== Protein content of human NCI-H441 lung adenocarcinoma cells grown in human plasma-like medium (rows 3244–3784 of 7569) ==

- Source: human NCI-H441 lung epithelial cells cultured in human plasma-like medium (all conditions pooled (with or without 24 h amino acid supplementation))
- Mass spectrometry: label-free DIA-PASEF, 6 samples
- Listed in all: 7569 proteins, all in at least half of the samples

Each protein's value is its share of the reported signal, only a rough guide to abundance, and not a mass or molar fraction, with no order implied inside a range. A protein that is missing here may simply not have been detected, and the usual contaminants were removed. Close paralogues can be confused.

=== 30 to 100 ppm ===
gene name	description
AAMP	Angio-associated migratory cell protein
AATF	Protein AATF
ABCC3	ATP-binding cassette sub-family C member 3
ABCC4	ATP-binding cassette sub-family C member 4
ABCG2	Broad substrate specificity ATP-binding cassette transporter ABCG2
ABT1	Activator of basal transcription 1
ACP2	Lysosomal acid phosphatase
ACSF3	Malonate--CoA ligase ACSF3, mitochondrial
ACSS1	Acetyl-coenzyme A synthetase 2-like, mitochondrial
ACTR10	Actin-related protein 10
ADAM15	Disintegrin and metalloproteinase domain-containing protein 15
ADD3	Gamma-adducin
ADNP	Activity-dependent neuroprotector homeobox protein
AGMAT	Guanidino acid hydrolase, mitochondrial
AIFM2	Ferroptosis suppressor protein 1
AJUBA	LIM domain-containing protein ajuba
AKAP9	A-kinase anchor protein 9
AKR1D1	Aldo-keto reductase family 1 member D1
ALDH16A1	Aldehyde dehydrogenase family 16 member A1
ALG6	Dolichyl pyrophosphate Man9GlcNAc2 alpha-1,3-glucosyltransferase
ALG8	Dolichyl pyrophosphate Glc1Man9GlcNAc2 alpha-1,3-glucosyltransferase
AMDHD2	N-acetylglucosamine-6-phosphate deacetylase
ANKRD17	Ankyrin repeat domain-containing protein 17
ANKS1A	Ankyrin repeat and SAM domain-containing protein 1A
ANLN	Anillin
ANXA10	Annexin A10
AP1G2	AP-1 complex subunit gamma-like 2
APAF1	Apoptotic protease-activating factor 1
APLP2	Amyloid beta precursor like protein 2
APOOL	MICOS complex subunit MIC27
ARHGAP10	Rho GTPase-activating protein 10
ARHGAP35	Rho GTPase-activating protein 35
ARHGEF5	Rho guanine nucleotide exchange factor 5
ARID1A	AT-rich interactive domain-containing protein 1A
ARMC1	Armadillo repeat-containing protein 1
ARMC6	Armadillo repeat-containing protein 6
ARPIN	Arpin
ASCC1	Activating signal cointegrator 1 complex subunit 1
ASCC3	Activating signal cointegrator 1 complex subunit 3
ASPSCR1	Tether containing UBX domain for GLUT4
ATG16L1	Autophagy-related protein 16-1
ATP6V1D	V-type proton ATPase subunit D
ATPAF1	ATP synthase mitochondrial F1 complex assembly factor 1
ATR	Serine/threonine-protein kinase ATR
B3GAT3	Galactosylgalactosylxylosylprotein 3-beta-glucuronosyltransferase 3
BAZ1A	Bromodomain adjacent to zinc finger domain protein 1A
BAZ2A	Bromodomain adjacent to zinc finger domain protein 2A
BCAP29	B-cell receptor-associated protein 29
BCKDHB	2-oxoisovalerate dehydrogenase subunit beta, mitochondrial
BCKDK	Branched-chain alpha-ketoacid dehydrogenase kinase
BDH2	Dehydrogenase/reductase SDR family member 6
BIRC6	Dual E2 ubiquitin-conjugating enzyme/E3 ubiquitin-protein ligase BIRC6
BLMH	Bleomycin hydrolase
BORCS5	BLOC-1-related complex subunit 5
BPGM	Bisphosphoglycerate mutase
BRCC3	Lys-63-specific deubiquitinase BRCC36
BUD13	BUD13 homolog
C17orf75	Protein Njmu-R1
CA2	Carbonic anhydrase 2
CAPN15	Calpain-15
CARMIL1	F-actin-uncapping protein LRRC16A
CARNMT1	Carnosine N-methyltransferase
CARS2	Probable cysteine--tRNA ligase, mitochondrial
CASK	Peripheral plasma membrane protein CASK
CCDC127	Coiled-coil domain-containing protein 127
CCNK	Cyclin-K
CCNYL1	Cyclin-Y-like protein 1
CD40	Tumor necrosis factor receptor superfamily member 5
CD63	CD63 antigen
CDC16	Cell division cycle protein 16 homolog
CDC42BPB	Serine/threonine-protein kinase MRCK beta
CDH3	Cadherin-3
CDK12	Cyclin-dependent kinase 12
CDK6	Cyclin-dependent kinase 6
CDKN2AIP	CDKN2A-interacting protein
CHAMP1	Chromosome alignment-maintaining phosphoprotein 1
CHCHD1	Small ribosomal subunit protein mS37
CHD1L	Chromodomain-helicase-DNA-binding protein 1-like
CHD2	Chromodomain-helicase-DNA-binding protein 2
CHEK2	Serine/threonine-protein kinase Chk2
CHM	Rab proteins geranylgeranyltransferase component A 1
CHMP3	Charged multivesicular body protein 3
CHMP4C	Charged multivesicular body protein 4c
CHMP6	Charged multivesicular body protein 6
CHMP7	Charged multivesicular body protein 7
CIAO2A	Cytosolic iron-sulfur assembly component 2A
CISD1	CDGSH iron-sulfur domain-containing protein 1
CIT	Citron Rho-interacting kinase
CKS1B	Cyclin-dependent kinases regulatory subunit 1
CLCN3	H(+)/Cl(-) exchange transporter 3
CLP1	Polyribonucleotide 5'-hydroxyl-kinase Clp1
CMC2	COX assembly mitochondrial protein 2 homolog
CNNM4	Metal transporter CNNM4
CNOT3	CCR4-NOT transcription complex subunit 3
CNOT9	CCR4-NOT transcription complex subunit 9
COA7	Cytochrome c oxidase assembly factor 7
COG1	Conserved oligomeric Golgi complex subunit 1
COG3	Conserved oligomeric Golgi complex subunit 3
COG4	Conserved oligomeric Golgi complex subunit 4
COL6A1	Collagen alpha-1(VI) chain
COMTD1	Catechol O-methyltransferase domain-containing protein 1
COX15	Heme A synthase COX15
CREB1	Cyclic AMP-responsive element-binding protein 1
CRNKL1	Crooked neck-like protein 1
CSNK1G3	Casein kinase I isoform gamma-3
CTNNAL1	Alpha-catulin
CUX1	Homeobox protein cut-like 1
CWC15	Spliceosome-associated protein CWC15 homolog
CWC22	Pre-mRNA-splicing factor CWC22 homolog
CWC27	Spliceosome-associated protein CWC27 homolog
CXorf38	Uncharacterized protein CXorf38
D2HGDH	D-2-hydroxyglutarate dehydrogenase, mitochondrial
DCAF11	DDB1- and CUL4-associated factor 11
DCTN3	Dynactin subunit 3
DCTN4	Dynactin subunit 4
DCTN6	Dynactin subunit 6
DCUN1D5	DCN1-like protein 5
DDX20	Probable ATP-dependent RNA helicase DDX20
DDX28	Probable ATP-dependent RNA helicase DDX28
DDX41	Probable ATP-dependent RNA helicase DDX41
DERL2	Derlin-2
DHRS3	Short-chain dehydrogenase/reductase 3
DHRS7B	Dehydrogenase/reductase SDR family member 7B
DHX16	Pre-mRNA-splicing factor ATP-dependent RNA helicase DHX16
DHX29	ATP-dependent RNA helicase DHX29
DHX37	Probable ATP-dependent RNA helicase DHX37
DHX38	Pre-mRNA-splicing factor ATP-dependent RNA helicase PRP16
DLGAP4	Disks large-associated protein 4
DMAC2L	ATP synthase subunit s, mitochondrial
DMAP1	DNA methyltransferase 1-associated protein 1
DOCK7	Dedicator of cytokinesis protein 7
DPM3	Dolichol-phosphate mannosyltransferase subunit 3
DPP7	Dipeptidyl peptidase 2
DPYSL4	Dihydropyrimidinase-related protein 4
DRG2	Developmentally-regulated GTP-binding protein 2
DST	Dystonin
DUS2	tRNA-dihydrouridine(20) synthase [NAD(P)+]-like
DUS3L	tRNA-dihydrouridine(47) synthase [NAD(P)(+)]-like
DYNLT1	Dynein light chain Tctex-type 1
ECM1	Extracellular matrix protein 1
EED	Polycomb protein EED
EHHADH	Peroxisomal bifunctional enzyme
EHMT2	Histone-lysine N-methyltransferase EHMT2
EIF2AK4	eIF-2-alpha kinase GCN2
EIF4G3	Eukaryotic translation initiation factor 4 gamma 3
ELMO3	Engulfment and cell motility protein 3
ELMOD2	ELMO domain-containing protein 2
ELOA	Elongin-A
ELP1	Elongator complex protein 1
EML3	Echinoderm microtubule-associated protein-like 3
EPG5	Ectopic P granules protein 5 homolog
EPS8L1	Epidermal growth factor receptor kinase substrate 8-like protein 1
ERCC3	General transcription and DNA repair factor IIH helicase/translocase subunit XPB
ERCC6L	DNA excision repair protein ERCC-6-like
EXOSC7	Exosome complex component RRP42
EYA3	Protein phosphatase EYA3
FADD	FAS-associated death domain protein
FAM114A2	Protein FAM114A2
FASTKD2	FAST kinase domain-containing protein 2, mitochondrial
FBXO22	F-box only protein 22
FIBP	Acidic fibroblast growth factor intracellular-binding protein
FITM2	Acyl-coenzyme A diphosphatase FITM2
FNBP1	Formin-binding protein 1
FNBP1L	Formin-binding protein 1-like
FNBP4	Formin-binding protein 4
FOLR1	Folate receptor alpha
FRK	Tyrosine-protein kinase FRK
FRYL	Protein furry homolog-like
FTO	Alpha-ketoglutarate-dependent dioxygenase FTO
GALNT1	Polypeptide N-acetylgalactosaminyltransferase 1
GALNT10	Polypeptide N-acetylgalactosaminyltransferase 10
GALNT12	Polypeptide N-acetylgalactosaminyltransferase 12
GALNT4	Polypeptide N-acetylgalactosaminyltransferase 4
GALNT6	Polypeptide N-acetylgalactosaminyltransferase 6
GATAD2A	Transcriptional repressor p66-alpha
GCC1	GRIP and coiled-coil domain-containing protein 1
GCHFR	GTP cyclohydrolase 1 feedback regulatory protein
GDAP1	Ganglioside-induced differentiation-associated protein 1
GFER	FAD-linked sulfhydryl oxidase ALR
GFM2	Ribosome-releasing factor 2, mitochondrial
GGA1	ADP-ribosylation factor-binding protein GGA1
GGCX	Vitamin K-dependent gamma-carboxylase
GIGYF2	GRB10-interacting GYF protein 2
GIPC1	PDZ domain-containing protein GIPC1
GIT1	ARF GTPase-activating protein GIT1
GLB1L2	Beta-galactosidase-1-like protein 2
GNAI1	Guanine nucleotide-binding protein G(i) subunit alpha-1
GNE	Bifunctional UDP-N-acetylglucosamine 2-epimerase/N-acetylmannosamine kinase
GOLGA5	Golgin subfamily A member 5
GOLIM4	Golgi integral membrane protein 4
GOLPH3L	Golgi phosphoprotein 3-like
GOPC	Golgi-associated PDZ and coiled-coil motif-containing protein
GOSR2	Golgi SNAP receptor complex member 2
GPD1L	Glycerol-3-phosphate dehydrogenase 1-like protein
GPHN	Gephyrin
GPKOW	G-patch domain and KOW motifs-containing protein
GTF2H2/GTF2H2C	General transcription factor IIH subunit 2
GTF3C5	General transcription factor 3C polypeptide 5
GTPBP1	GTP-binding protein 1
GULP1	PTB domain-containing engulfment adapter protein 1
GYS1	Glycogen [starch] synthase, muscle
H6PD	GDH/6PGL endoplasmic bifunctional protein
HARS2	Histidine--tRNA ligase, mitochondrial
HBS1L	HBS1-like protein
HDDC2	5'-deoxynucleotidase HDDC2
HERC4	Probable E3 ubiquitin-protein ligase HERC4
HLA-B	HLA class I histocompatibility antigen, B alpha chain
HMGA2	High mobility group protein HMGI-C
HPF1	Histone PARylation factor 1
HPGD	15-hydroxyprostaglandin dehydrogenase [NAD(+)]
HRAS	GTPase HRas
HSD17B7	3-keto-steroid reductase/17-beta-hydroxysteroid dehydrogenase 7
HSF1	Heat shock factor protein 1
HTT	Huntingtin
IDI1	Isopentenyl-diphosphate Delta-isomerase 1
IKBKB	Inhibitor of nuclear factor kappa-B kinase subunit beta
IKBKG	NF-kappa-B essential modulator
IL1RAP	Interleukin-1 receptor accessory protein
ILKAP	Integrin-linked kinase-associated serine/threonine phosphatase 2C
ILVBL	2-hydroxyacyl-CoA lyase 2
IMP4	U3 small nucleolar ribonucleoprotein protein IMP4
INPP1	Inositol polyphosphate 1-phosphatase
INPP5K	Inositol polyphosphate 5-phosphatase K
INPPL1	Phosphatidylinositol 3,4,5-trisphosphate 5-phosphatase 2
IQGAP3	Ras GTPase-activating-like protein IQGAP3
IRAK1	Interleukin-1 receptor-associated kinase 1
IRGQ	Immunity-related GTPase family Q protein
ISY1	Pre-mRNA-splicing factor ISY1 homolog
IVNS1ABP	Influenza virus NS1A-binding protein
JMJD6	Bifunctional arginine demethylase and lysyl-hydroxylase JMJD6
KAT7	Histone acetyltransferase KAT7
KAT8	Histone acetyltransferase KAT8
KIAA0319L	Dyslexia-associated protein KIAA0319-like protein
KIF7	Kinesin-like protein KIF7
KNSTRN	Small kinetochore-associated protein
KYAT3	Kynurenine--oxoglutarate transaminase 3
L1RE1	LINE-1 retrotransposable element ORF1 protein
LAD1	Ladinin-1
LAMTOR2	Ragulator complex protein LAMTOR2
LARS2	Leucine--tRNA ligase, mitochondrial
LCMT1	Leucine carboxyl methyltransferase 1
LIG1	DNA ligase 1
LLGL1	Lethal(2) giant larvae protein homolog 1
LPIN2	Phosphatidate phosphatase LPIN2
LRRC8A	Volume-regulated anion channel subunit LRRC8A
LSM1	U6 snRNA-associated Sm-like protein LSm1
LSM14A	Protein LSM14 homolog A
LSR	Lipolysis-stimulated lipoprotein receptor
LSS	Lanosterol synthase
LYRM4	LYR motif-containing protein 4
LYZ	Lysozyme C
LZTFL1	Leucine zipper transcription factor-like protein 1
MAK16	Protein MAK16 homolog
MALSU1	Mitochondrial assembly of ribosomal large subunit protein 1
MAN1A2	Mannosyl-oligosaccharide 1,2-alpha-mannosidase IB
MAN1B1	Endoplasmic reticulum mannosyl-oligosaccharide 1,2-alpha-mannosidase
MAN2B1	Lysosomal alpha-mannosidase
MAN2C1	Alpha-mannosidase 2C1
MAP3K4	Mitogen-activated protein kinase kinase kinase 4
MAP7	Ensconsin
MAP7D1	MAP7 domain-containing protein 1
MAPKAPK2	MAP kinase-activated protein kinase 2
MARCHF5	E3 ubiquitin-protein ligase MARCHF5
MAVS	Mitochondrial antiviral-signaling protein
MCEE	Methylmalonyl-CoA epimerase, mitochondrial
MCMBP	Mini-chromosome maintenance complex-binding protein
MCTP1	Multiple C2 and transmembrane domain-containing protein 1
MDP1	Magnesium-dependent phosphatase 1
MECP2	Methyl-CpG-binding protein 2
MED17	Mediator of RNA polymerase II transcription subunit 17
MED18	Mediator of RNA polymerase II transcription subunit 18
MEST	Mesoderm-specific transcript homolog protein
METTL26	Methyltransferase-like 26
METTL3	N(6)-adenosine-methyltransferase catalytic subunit METTL3
MFN2	Mitofusin-2
MFSD5	Molybdate-anion transporter
MICAL3	[F-actin]-monooxygenase MICAL3
MICALL2	MICAL-like protein 2
MICU1	Calcium uptake protein 1, mitochondrial
MIEF1	Mitochondrial ribosome and complex I assembly factor AltMIEF1
MIER1	Mesoderm induction early response protein 1
MINPP1	Multiple inositol polyphosphate phosphatase 1
MIS12	Protein MIS12 homolog
MLKL	Mixed lineage kinase domain-like protein
MMAB	Corrinoid adenosyltransferase MMAB
MMTAG2	Multiple myeloma tumor-associated protein 2
MOCOS	Molybdenum cofactor sulfurase
MORC3	MORC family CW-type zinc finger protein 3
MPG	DNA-3-methyladenine glycosylase
MRPL30	Large ribosomal subunit protein uL30m
MRPL35	Large ribosomal subunit protein bL35m
MRPS17	Small ribosomal subunit protein uS17m
MSRB2	Methionine-R-sulfoxide reductase B2, mitochondrial
MTA1	Metastasis-associated protein MTA1
MTA3	Metastasis-associated protein MTA3
MTERF3	Transcription termination factor 3, mitochondrial
MTERF4	Transcription termination factor 4, mitochondrial
MTMR2	Phosphatidylinositol-3,5-bisphosphate 3-phosphatase MTMR2
MUC20	Mucin-20
MUC4	Mucin-4
MYD88	Myeloid differentiation primary response protein MyD88
MYO1E	Unconventional myosin-Ie
NAA30	N-alpha-acetyltransferase 30
NAA40	N-alpha-acetyltransferase 40
NBN	Nibrin
NCAPG	Condensin complex subunit 3
NCAPH	Condensin complex subunit 2
NDUFA7	NADH dehydrogenase [ubiquinone] 1 alpha subcomplex subunit 7
NDUFAF1	Complex I intermediate-associated protein 30, mitochondrial
NDUFB1	NADH dehydrogenase [ubiquinone] 1 beta subcomplex subunit 1
NDUFB5	NADH dehydrogenase [ubiquinone] 1 beta subcomplex subunit 5, mitochondrial
NDUFS6	NADH dehydrogenase [ubiquinone] iron-sulfur protein 6, mitochondrial
NECTIN4	Nectin-4
NELFE	Negative elongation factor E
NEMP1	Nuclear envelope integral membrane protein 1
NENF	Neudesin
NFIC	Nuclear factor 1 C-type
NFYC	Nuclear transcription factor Y subunit gamma
NIPBL	Nipped-B-like protein
NMRAL1	NmrA-like family domain-containing protein 1
NOP53	Ribosome biogenesis protein NOP53
NOSIP	Nitric oxide synthase-interacting protein
NRF1	Nuclear respiratory factor 1
NTPCR	Cancer-related nucleoside-triphosphatase
OCRL	Inositol polyphosphate 5-phosphatase OCRL
ORC4	Origin recognition complex subunit 4
ORMDL2	ORM1-like protein 2
OSBPL11	Oxysterol-binding protein-related protein 11
OSBPL3	Oxysterol-binding protein-related protein 3
OSBPL8	Oxysterol-binding protein-related protein 8
OXSM	3-oxoacyl-[acyl-carrier-protein] synthase, mitochondrial
P4HA2	Prolyl 4-hydroxylase subunit alpha-2
PACSIN3	Protein kinase C and casein kinase substrate in neurons protein 3
PALM2AKAP2	PALM2-AKAP2 fusion protein
PANK4	4'-phosphopantetheine phosphatase
PARN	Poly(A)-specific ribonuclease PARN
PAXBP1	PAX3- and PAX7-binding protein 1
PAXX	Protein PAXX
PCID2	PCI domain-containing protein 2
PCYT2	Ethanolamine-phosphate cytidylyltransferase
PDK3	[Pyruvate dehydrogenase (acetyl-transferring)] kinase isozyme 3, mitochondrial
PEG10	Retrotransposon-derived protein PEG10
PFKFB2	6-phosphofructo-2-kinase/fructose-2,6-bisphosphatase 2
PHF14	PHD finger protein 14
PHKG2	Phosphorylase b kinase gamma catalytic chain, liver/testis isoform
PI4K2A	Phosphatidylinositol 4-kinase type 2-alpha
PIGO	GPI ethanolamine phosphate transferase 3, catalytic subunit
PIGQ	Phosphatidylinositol N-acetylglucosaminyltransferase subunit Q
PIK3C2A	Phosphatidylinositol 4-phosphate 3-kinase C2 domain-containing subunit alpha
PIN1	Peptidyl-prolyl cis-trans isomerase NIMA-interacting 1
PIP5K1A	Phosphatidylinositol 4-phosphate 5-kinase type-1 alpha
PIR	Pirin
PITPNA	Phosphatidylinositol transfer protein alpha isoform
PKLR	Pyruvate kinase PKLR
PKN1	Serine/threonine-protein kinase N1
PLA2G15	Lysosomal phospholipase A and acyltransferase
PLSCR1	Phospholipid scramblase 1
PNKP	Bifunctional polynucleotide phosphatase/kinase
POLB	DNA polymerase beta
POLR1E	DNA-directed RNA polymerase I subunit RPA49
POLR2G	DNA-directed RNA polymerase II subunit RPB7
POLR2J/POLR2J3	DNA-directed RNA polymerase II subunit RPB11-a
POLR3F	DNA-directed RNA polymerase III subunit RPC6
POP4	Ribonuclease P protein subunit p29
PPCDC	Phosphopantothenoylcysteine decarboxylase
PPM1B	Protein phosphatase 1B
PPP1R2	Protein phosphatase inhibitor 2
PPP2R1B	Serine/threonine-protein phosphatase 2A 65 kDa regulatory subunit A beta isoform
PRCP	Lysosomal Pro-X carboxypeptidase
PRKAR1A	cAMP-dependent protein kinase type I-alpha regulatory subunit
PRKCI	Protein kinase C iota type
PRPF38A	Pre-mRNA-splicing factor 38A
PRPF39	Pre-mRNA-processing factor 39
PRPSAP1	Phosphoribosyl pyrophosphate synthase-associated protein 1
PSMB10	Proteasome subunit beta type-10
PTCD1	Pentatricopeptide repeat-containing protein 1, mitochondrial
PTDSS1	Phosphatidylserine synthase 1
PTMS	Parathymosin
PTPN12	Tyrosine-protein phosphatase non-receptor type 12
PTRH2	Peptidyl-tRNA hydrolase 2, mitochondrial
Q6ZSR9	Uncharacterized protein FLJ45252
QPCTL	Glutaminyl-peptide cyclotransferase-like protein
RAB4A	Ras-related protein Rab-4A
RABAC1	Prenylated Rab acceptor protein 1
RABEP2	Rab GTPase-binding effector protein 2
RABL6	Rab-like protein 6
RALGAPB	Ral GTPase-activating protein subunit beta
RARS2	Probable arginine--tRNA ligase, mitochondrial
RBM19	Probable RNA-binding protein 19
RBM27	RNA-binding protein 27
RDH13	Retinol dehydrogenase 13
REXO4	RNA exonuclease 4
RFX1	MHC class II regulatory factor RFX1
RHOBTB3	Rho-related BTB domain-containing protein 3
RHOF	Rho-related GTP-binding protein RhoF
RIOX2	Ribosomal oxygenase 2
RLIG1	RNA ligase 1
RMND1	Required for meiotic nuclear division protein 1 homolog
RNASEH2C	Ribonuclease H2 subunit C
RNASET2	Ribonuclease T2
ROCK1	Rho-associated protein kinase 1
RPP38	Ribonuclease P protein subunit p38
RPS6KB1	Ribosomal protein S6 kinase beta-1
RREB1	Ras-responsive element-binding protein 1
RRP8	Ribosomal RNA-processing protein 8
RUFY2	RUN and FYVE domain-containing protein 2
RUSF1	RUS family member 1
RXRB	Retinoic acid receptor RXR-beta
S100A9	Protein S100-A9
SAP30BP	SAP30-binding protein
SBNO1	Protein strawberry notch homolog 1
SDF2	Stromal cell-derived factor 2
SEC11C	Signal peptidase complex catalytic subunit SEC11C
SEMA4B	Semaphorin-4B
SENP3	Sentrin-specific protease 3
SERPINB8	Serpin B8
SESN2	Sestrin-2
SETD3	Actin-histidine N-methyltransferase
SFXN2	Sideroflexin-2
SH3GLB2	Endophilin-B2
SHC1	SHC-transforming protein 1
SHCBP1	SHC SH2 domain-binding protein 1
SIGMAR1	Sigma non-opioid intracellular receptor 1
SLC25A12	Electrogenic aspartate/glutamate antiporter SLC25A12, mitochondrial
SLC25A40	Mitochondrial glutathione transporter SLC25A40
SLC30A7	Zinc transporter 7
SLC35A2	UDP-galactose translocator
SLC35E1	Solute carrier family 35 member E1
SLC37A3	Sugar phosphate exchanger 3
SLC39A11	Zinc transporter ZIP11
SLC39A7	Zinc transporter SLC39A7
SLC67A1	Solute carrier family 67 member A1
SMARCB1	SWI/SNF-related matrix-associated actin-dependent regulator of chromatin subfamily B member 1
SMN1	Survival motor neuron protein
SMNDC1	Survival of motor neuron-related-splicing factor 30
SNF8	Vacuolar-sorting protein SNF8
SNIP1	Smad nuclear-interacting protein 1
SNX18	Sorting nexin-18
SNX4	Sorting nexin-4
SNX8	Sorting nexin-8
SPG21	Maspardin
SPTB	Spectrin beta chain, erythrocytic
SRA1	Steroid receptor RNA activator 1
SRBD1	S1 RNA-binding domain-containing protein 1
SRPK2	SRSF protein kinase 2
STAP2	Signal-transducing adaptor protein 2
STARD7	StAR-related lipid transfer protein 7, mitochondrial
STRN3	Striatin-3
SYTL1	Synaptotagmin-like protein 1
TAF12	Transcription initiation factor TFIID subunit 12
TAF9	Transcription initiation factor TFIID subunit 9
TAP1	Antigen peptide transporter 1
TBC1D10A	TBC1 domain family member 10A
TBC1D22A	TBC1 domain family member 22A
TBC1D4	TBC1 domain family member 4
TBC1D5	TBC1 domain family member 5
TDP2	Tyrosyl-DNA phosphodiesterase 2
TELO2	Telomere length regulation protein TEL2 homolog
TERF2IP	Telomeric repeat-binding factor 2-interacting protein 1
TEX10	Testis-expressed protein 10
TFCP2	Alpha-globin transcription factor CP2
THG1L	Probable tRNA(His) guanylyltransferase
TIMM21	Mitochondrial import inner membrane translocase subunit Tim21
TIMM29	Mitochondrial import inner membrane translocase subunit Tim29
TJP3	Tight junction protein ZO-3
TMA16	Translation machinery-associated protein 16
TMEM184C	Transmembrane protein 184C
TMEM201	Transmembrane protein 201
TMEM230	Transmembrane protein 230
TMEM30B	Cell cycle control protein 50B
TMEM41B	Transmembrane protein 41B
TNFAIP2	Tumor necrosis factor alpha-induced protein 2
TNFRSF10B	Tumor necrosis factor receptor superfamily member 10B
TNS3	Tensin-3
TOM1	Target of Myb1 membrane trafficking protein
TOM1L2	TOM1-like protein 2
TOR1A	Torsin-1A
TPCN1	Two pore channel protein 1
TPX2	Targeting protein for Xklp2
TRAF2	TNF receptor-associated factor 2
TRAPPC1	Trafficking protein particle complex subunit 1
TRIM21	E3 ubiquitin-protein ligase TRIM21
TRIP12	E3 ubiquitin-protein ligase TRIP12
TRMU	Mitochondrial tRNA-specific 2-thiouridylase 1
TSPAN15	Tetraspanin-15
TTC4	Tetratricopeptide repeat protein 4
TUBGCP4	Gamma-tubulin complex component 4
TXNDC9	Thioredoxin domain-containing protein 9
UBE2A	Ubiquitin-conjugating enzyme E2 A
UBE2G2	Ubiquitin-conjugating enzyme E2 G2
UBL5	Ubiquitin-like protein 5
UBR1	E3 ubiquitin-protein ligase UBR1
UBR7	Putative E3 ubiquitin-protein ligase UBR7
UPF3B	Regulator of nonsense transcripts 3B
URB1	Nucleolar pre-ribosomal-associated protein 1
URB2	Unhealthy ribosome biogenesis protein 2 homolog
USP13	Ubiquitin carboxyl-terminal hydrolase 13
USP24	Ubiquitin carboxyl-terminal hydrolase 24
USP25	Ubiquitin carboxyl-terminal hydrolase 25
USP3	Ubiquitin carboxyl-terminal hydrolase 3
USP47	Ubiquitin carboxyl-terminal hydrolase 47
USP48	Ubiquitin carboxyl-terminal hydrolase 48
UTP20	Small subunit processome component 20 homolog
UTP25	U3 small nucleolar RNA-associated protein 25 homolog
UXT	Protein UXT
VMA12	Vacuolar ATPase assembly protein VMA12
VPS11	Vacuolar protein sorting-associated protein 11 homolog
VPS26B	Vacuolar protein sorting-associated protein 26B
VPS28	Vacuolar protein sorting-associated protein 28 homolog
VPS37B	Vacuolar protein sorting-associated protein 37B
VPS50	Syndetin
VPS52	Vacuolar protein sorting-associated protein 52 homolog
VPS53	Vacuolar protein sorting-associated protein 53 homolog
VRK2	Serine/threonine-protein kinase VRK2
VTA1	Vacuolar protein sorting-associated protein VTA1 homolog
VWA8	von Willebrand factor A domain-containing protein 8
WASL	Actin nucleation-promoting factor WASL
WDR26	WD repeat-containing protein 26
WDR37	WD repeat-containing protein 37
WDR44	WD repeat-containing protein 44
WDR46	WD repeat-containing protein 46
WDR74	WD repeat-containing protein 74
WFS1	Wolframin
WIPF2	WAS/WASL-interacting protein family member 2
WIZ	Protein Wiz
XIAP	E3 ubiquitin-protein ligase XIAP
XPO4	Exportin-4
XPO5	Exportin-5
XRCC4	DNA repair protein XRCC4
YEATS4	YEATS domain-containing protein 4
YIF1A	Protein YIF1A
YIPF4	Protein YIPF4
YTHDC2	3'-5' RNA helicase YTHDC2
ZC3H11A	Zinc finger CCCH domain-containing protein 11A
ZDHHC13	Palmitoyltransferase ZDHHC13
ZMIZ2	Zinc finger MIZ domain-containing protein 2
ZMYND8	MYND-type zinc finger-containing chromatin reader ZMYND8
ZNF512	Zinc finger protein 512
ZNF598	E3 ubiquitin-protein ligase ZNF598
ZNF706	Zinc finger protein 706
ZNHIT2	Zinc finger HIT domain-containing protein 2